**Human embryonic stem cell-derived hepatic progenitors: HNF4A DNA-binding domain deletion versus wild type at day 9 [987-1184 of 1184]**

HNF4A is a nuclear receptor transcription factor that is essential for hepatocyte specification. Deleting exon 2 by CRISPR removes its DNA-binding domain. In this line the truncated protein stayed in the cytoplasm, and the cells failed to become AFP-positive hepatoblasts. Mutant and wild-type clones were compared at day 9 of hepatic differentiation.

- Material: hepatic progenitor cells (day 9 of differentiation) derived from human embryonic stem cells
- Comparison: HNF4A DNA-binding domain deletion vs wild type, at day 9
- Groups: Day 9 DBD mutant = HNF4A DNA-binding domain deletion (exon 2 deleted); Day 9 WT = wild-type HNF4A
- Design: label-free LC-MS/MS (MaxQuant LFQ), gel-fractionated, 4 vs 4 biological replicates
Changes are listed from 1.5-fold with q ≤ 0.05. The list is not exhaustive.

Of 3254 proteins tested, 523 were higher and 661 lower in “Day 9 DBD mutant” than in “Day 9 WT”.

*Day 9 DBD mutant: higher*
symbol	protein	factor	same_direction_in
SNTB1	Beta-1-syntrophin	1.5×	4/4
POLR2A	DNA-directed RNA polymerase II subunit RPB1	1.5×	4/4
CYRIB	CYFIP-related Rac1 interactor B	1.5×	4/4
STAM	Signal transducing adapter molecule 1	1.5×	4/4
LRRFIP1	Leucine-rich repeat flightless-interacting protein 1	1.5×	4/4
TTLL12	Tubulin--tyrosine ligase-like protein 12	1.5×	4/4
CUL4B	Cullin-4B	1.5×	4/4
CBFB	Core-binding factor subunit beta	1.5×	4/4
H2AC14/H2AC12/H2AJ/…	Histone H2A type 1-J	1.5×	4/4
RUVBL1	RuvB-like 1	1.5×	4/4
USP7	Ubiquitin carboxyl-terminal hydrolase 7	1.5×	4/4
DCTPP1	dCTP pyrophosphatase 1	1.5×	4/4
ELP1	Elongator complex protein 1	1.5×	4/4
DR1	Protein Dr1	1.5×	4/4
PITX2/PITX1	Pituitary homeobox 2	1.5×	4/4
OGA	Protein O-GlcNAcase	1.5×	4/4
DDX39B	Spliceosome RNA helicase DDX39B	1.5×	4/4
CORO1B	Coronin-1B	1.5×	4/4
H4C1	Histone H4	1.5×	4/4
CACHD1	VWFA and cache domain-containing protein 1	1.5×	4/4
WBP11	WW domain-binding protein 11	1.5×	4/4
EIF4A1	Eukaryotic initiation factor 4A-I	1.5×	4/4
LARS1	Leucine--tRNA ligase, cytoplasmic	1.5×	4/4
CNN2	Calponin-2	1.5×	4/4
DBNL	Drebrin-like protein	1.5×	4/4
LRRC40	Leucine-rich repeat-containing protein 40	1.5×	4/4
CTPS2	CTP synthase 2	1.5×	4/4
ZPR1	Zinc finger protein ZPR1	1.5×	4/4
MAP4K4	Mitogen-activated protein kinase kinase kinase kinase 4	1.5×	4/4
KRAS	GTPase KRas	1.5×	4/4
NTPCR	Cancer-related nucleoside-triphosphatase	1.5×	4/4
SMC3	Structural maintenance of chromosomes protein 3	1.5×	4/4
YKT6	Synaptobrevin homolog YKT6	1.5×	4/4
LDHB	L-lactate dehydrogenase B chain	1.5×	4/4
TUBA1C	Tubulin alpha-1C chain	1.5×	4/4
WARS1	Tryptophan--tRNA ligase, cytoplasmic	1.5×	4/4
FAM50A	Protein FAM50A	1.5×	4/4
RALGAPB	Ral GTPase-activating protein subunit beta	1.5×	4/4
ARL3	ADP-ribosylation factor-like protein 3	1.5×	4/4
AKR1B1	Aldo-keto reductase family 1 member B1	1.5×	4/4
HCFC1	Host cell factor 1	1.5×	4/4
ADNP	Activity-dependent neuroprotector homeobox protein	1.5×	4/4

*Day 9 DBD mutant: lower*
gene_name	protein_name	factor	same_direction_in
TMX2	Thioredoxin-related transmembrane protein 2	1.7×	4/4
EEF1B2	Elongation factor 1-beta	1.7×	4/4
MRPL45	Large ribosomal subunit protein mL45	1.7×	3/3
SAR1B	Small COPII coat GTPase SAR1B	1.7×	3/3
SAFB	Scaffold attachment factor B1	1.7×	4/4
BPNT2	Golgi-resident adenosine 3',5'-bisphosphate 3'-phosphatase	1.7×	4/4
MRPL43	Large ribosomal subunit protein mL43	1.7×	4/4
TRIP12	E3 ubiquitin-protein ligase TRIP12	1.7×	4/4
SEZ6L2	Seizure 6-like protein 2	1.7×	3/3
SLC67A1	Solute carrier family 67 member A1	1.7×	4/4
YIPF4	Protein YIPF4	1.7×	4/4
FXN	Frataxin, mitochondrial	1.7×	4/4
MIA3	Transport and Golgi organization protein 1 homolog	1.7×	4/4
AIFM1	Apoptosis-inducing factor 1, mitochondrial	1.7×	4/4
ATP1B1	Sodium/potassium-transporting ATPase subunit beta-1	1.7×	4/4
CAPG	Macrophage-capping protein	1.7×	4/4
ATP5MG	ATP synthase F(0) complex subunit g, mitochondrial	1.7×	4/4
GPX4	Phospholipid hydroperoxide glutathione peroxidase GPX4	1.7×	4/4
SYAP1	Synapse-associated protein 1	1.7×	4/4
GOT2	Aspartate aminotransferase, mitochondrial	1.7×	4/4
AUH	Methylglutaconyl-CoA hydratase, mitochondrial	1.7×	4/4
ISOC2	Isochorismatase domain-containing protein 2	1.7×	4/4
IQGAP2	Ras GTPase-activating-like protein IQGAP2	1.6×	4/4
UTRN	Utrophin	1.6×	4/4
DHODH	Dihydroorotate dehydrogenase (quinone), mitochondrial	1.6×	4/4
MRPL24	Large ribosomal subunit protein uL24m	1.6×	4/4
ARFGEF2	Brefeldin A-inhibited guanine nucleotide-exchange protein 2	1.6×	4/4
TOMM70	Mitochondrial import receptor subunit TOM70	1.6×	4/4
DCP1A	mRNA-decapping enzyme 1A	1.6×	3/3
ABHD10	Palmitoyl-protein thioesterase ABHD10, mitochondrial	1.6×	4/4
TPM1	Tropomyosin alpha-1 chain	1.6×	4/4
ABCB8	Mitochondrial potassium channel ATP-binding subunit	1.6×	2/2
MT-CO2	Cytochrome c oxidase subunit 2	1.6×	4/4
ALG13	UDP-N-acetylglucosamine transferase subunit ALG13	1.6×	4/4
OSBPL11	Oxysterol-binding protein-related protein 11	1.6×	4/4
PGM3	Phosphoacetylglucosamine mutase	1.6×	4/4
SELENOK	Selenoprotein K	1.6×	4/4
NDUFA12	NADH dehydrogenase [ubiquinone] 1 alpha subcomplex subunit 12	1.6×	4/4
GALE	UDP-glucose 4-epimerase	1.6×	4/4
KIF1B	Kinesin-like protein KIF1B	1.6×	2/2
MRPL13	Large ribosomal subunit protein uL13m	1.6×	4/4
FKBP10	Peptidyl-prolyl cis-trans isomerase FKBP10	1.6×	4/4
TMEM245	Transmembrane protein 245	1.6×	4/4
COX6C	Cytochrome c oxidase subunit 6C	1.6×	4/4
PGRMC2	Membrane-associated progesterone receptor component 2	1.6×	4/4
ARFGEF1	Brefeldin A-inhibited guanine nucleotide-exchange protein 1	1.6×	4/4
IARS2	Isoleucine--tRNA ligase, mitochondrial	1.6×	4/4
DUT	Deoxyuridine 5'-triphosphate nucleotidohydrolase, mitochondrial	1.6×	3/3
DUSP3	Dual specificity protein phosphatase 3	1.6×	4/4
SLC12A7	Solute carrier family 12 member 7	1.6×	3/3
TMED4	Transmembrane emp24 domain-containing protein 4	1.6×	4/4
SNAP23	Synaptosomal-associated protein 23	1.6×	4/4
REEP5	Receptor expression-enhancing protein 5	1.6×	4/4
CCDC47	PAT complex subunit CCDC47	1.6×	4/4
RPL14	Large ribosomal subunit protein eL14	1.6×	4/4
FDPS	Farnesyl pyrophosphate synthase	1.6×	4/4
CNPY2	Canopy FGF signaling regulator 2	1.6×	4/4
RRBP1	Ribosome-binding protein 1	1.6×	4/4
RPL36AL/RPL36A	Ribosomal protein eL42-like	1.6×	3/3
NIPSNAP2	Protein NipSnap homolog 2	1.6×	4/4
ARHGAP35	Rho GTPase-activating protein 35	1.6×	3/3
TIMM44	Mitochondrial import inner membrane translocase subunit TIM44	1.6×	4/4
SEC61B	Protein transport protein Sec61 subunit beta	1.6×	4/4
ASPH	Aspartyl/asparaginyl beta-hydroxylase	1.6×	4/4
CYCS	Cytochrome c	1.6×	4/4
FAM162A	Protein FAM162A	1.6×	4/4
RPL18	Large ribosomal subunit protein eL18	1.6×	4/4
TRMT10C	tRNA methyltransferase 10 homolog C	1.6×	4/4
TMBIM6	Bax inhibitor 1	1.6×	4/4
RDH14	Retinol dehydrogenase 14	1.6×	4/4
MTCH1	Mitochondrial carrier homolog 1	1.6×	4/4
ODR4	Protein odr-4 homolog	1.6×	2/2
SDF2	Stromal cell-derived factor 2	1.6×	4/4
PRCP	Lysosomal Pro-X carboxypeptidase	1.6×	4/4
UQCRB	Cytochrome b-c1 complex subunit 7	1.6×	4/4
PALLD	Palladin	1.6×	2/2
NUP210	Nuclear pore membrane glycoprotein 210	1.6×	4/4
PDHB	Pyruvate dehydrogenase E1 component subunit beta, mitochondrial	1.6×	4/4
BCKDHA	2-oxoisovalerate dehydrogenase subunit alpha, mitochondrial	1.6×	3/3
ACAA2	3-ketoacyl-CoA thiolase, mitochondrial	1.6×	4/4
ERP29	Endoplasmic reticulum resident protein 29	1.6×	4/4
RPS6	Small ribosomal subunit protein eS6	1.6×	4/4
HCCS	Holocytochrome c-type synthase	1.6×	4/4
INF2	Inverted formin-2	1.6×	4/4
PXDN	Peroxidasin homolog	1.6×	4/4
MTRES1	Mitochondrial transcription rescue factor 1	1.6×	4/4
PEBP1	Phosphatidylethanolamine-binding protein 1	1.6×	4/4
ATP5MK	ATP synthase F(0) complex subunit k, mitochondrial	1.6×	4/4
MRPS9	Small ribosomal subunit protein uS9m	1.6×	4/4
SLC33A1	Acetyl-coenzyme A transporter 1	1.6×	3/3
GCSH	Glycine cleavage system H protein, mitochondrial	1.6×	2/2
OCIAD1	OCIA domain-containing protein 1	1.6×	4/4
ACAD9	Complex I assembly factor ACAD9, mitochondrial	1.6×	4/4
P4HA2	Prolyl 4-hydroxylase subunit alpha-2	1.6×	4/4
MTX1	Metaxin-1	1.6×	4/4
ATP5PB	ATP synthase peripheral stalk subunit b, mitochondrial	1.6×	4/4
NAPG	Gamma-soluble NSF attachment protein	1.6×	4/4
PAPOLA	Poly(A) polymerase alpha	1.6×	4/4
DCXR	L-xylulose reductase	1.6×	4/4
UBE2H	Ubiquitin-conjugating enzyme E2 H	1.6×	4/4
RPL13	Large ribosomal subunit protein eL13	1.6×	4/4
RPL28	Large ribosomal subunit protein eL28	1.6×	4/4
MRPL14	Large ribosomal subunit protein uL14m	1.6×	4/4
LPCAT3	Lysophospholipid acyltransferase 5	1.6×	4/4
SUCLG2	Succinate--CoA ligase [GDP-forming] subunit beta, mitochondrial	1.6×	4/4
STOML2	Stomatin-like protein 2, mitochondrial	1.6×	4/4
ATP6V1B2	V-type proton ATPase subunit B, brain isoform	1.6×	4/4
MRPS30	Large ribosomal subunit protein mL65	1.6×	3/3
NIPSNAP3A	Protein NipSnap homolog 3A	1.6×	4/4
ARLN	Sarcoplasmic/endoplasmic reticulum calcium ATPase regulator ARLN	1.6×	2/2
MRPL41	Large ribosomal subunit protein mL41	1.6×	4/4
IMPA2	Inositol monophosphatase 2	1.6×	4/4
NUCB1	Nucleobindin-1	1.6×	4/4
MRPL58	Large ribosomal subunit protein mL62	1.6×	4/4
ATP6V1G1	V-type proton ATPase subunit G 1	1.5×	4/4
LETM1	Mitochondrial proton/calcium exchanger protein	1.5×	4/4
ACSF3	Malonate--CoA ligase ACSF3, mitochondrial	1.5×	4/4
SEC22B	Vesicle-trafficking protein SEC22b	1.5×	4/4
ALG5	Dolichyl-phosphate beta-glucosyltransferase	1.5×	4/4
MRPL28	Large ribosomal subunit protein bL28m	1.5×	4/4
NECTIN2	Nectin-2	1.5×	4/4
TPRG1L	Tumor protein p63-regulated gene 1-like protein	1.5×	3/3
RMDN1	Regulator of microtubule dynamics protein 1	1.5×	4/4
SNX27	Sorting nexin-27	1.5×	4/4
NT5DC2	5'-nucleotidase domain-containing protein 2	1.5×	3/3
SLC27A4	Long-chain fatty acid transport protein 4	1.5×	4/4
CA2	Carbonic anhydrase 2	1.5×	4/4
PPP1CC	Serine/threonine-protein phosphatase PP1-gamma catalytic subunit	1.5×	2/2
CERS4	Ceramide synthase 4	1.5×	3/3
SUCLG1	Succinate--CoA ligase [ADP/GDP-forming] subunit alpha, mitochondrial	1.5×	3/3
AP1S1	AP-1 complex subunit sigma-1A	1.5×	4/4
HDLBP	Vigilin	1.5×	4/4
BORCS6	BLOC-1-related complex subunit 6	1.5×	4/4
CRTAP	Cartilage-associated protein	1.5×	4/4
ERAP1	Endoplasmic reticulum aminopeptidase 1	1.5×	4/4
HECTD1	E3 ubiquitin-protein ligase HECTD1	1.5×	4/4
MRPL39	Large ribosomal subunit protein mL39	1.5×	4/4
ERP44	Endoplasmic reticulum resident protein 44	1.5×	4/4
TIMM9	Mitochondrial import inner membrane translocase subunit Tim9	1.5×	4/4
TRAP1	Heat shock protein 75 kDa, mitochondrial	1.5×	4/4
LARS2	Leucine--tRNA ligase, mitochondrial	1.5×	4/4
EIF4E2	Eukaryotic translation initiation factor 4E type 2	1.5×	3/3
NDUFA13	NADH dehydrogenase [ubiquinone] 1 alpha subcomplex subunit 13	1.5×	4/4
GATD3	Glutamine amidotransferase-like class 1 domain-containing protein 3, mitochondrial	1.5×	4/4
UQCRQ	Cytochrome b-c1 complex subunit 8	1.5×	4/4
HTATIP2	Protein HTATIP2	1.5×	4/4
YIPF6	Protein YIPF6	1.5×	4/4
NSF	Vesicle-fusing ATPase	1.5×	4/4
AHCY	Adenosylhomocysteinase	1.5×	4/4
MGST3	Glutathione S-transferase 3, mitochondrial	1.5×	4/4
RABGAP1	Rab GTPase-activating protein 1	1.5×	4/4
LDAH	Lipid droplet-associated hydrolase	1.5×	4/4
ADK	Adenosine kinase	1.5×	4/4
CLN3	Battenin	1.5×	3/3
ATP6V1A	V-type proton ATPase catalytic subunit A	1.5×	4/4
PLCD1	1-phosphatidylinositol 4,5-bisphosphate phosphodiesterase delta-1	1.5×	4/4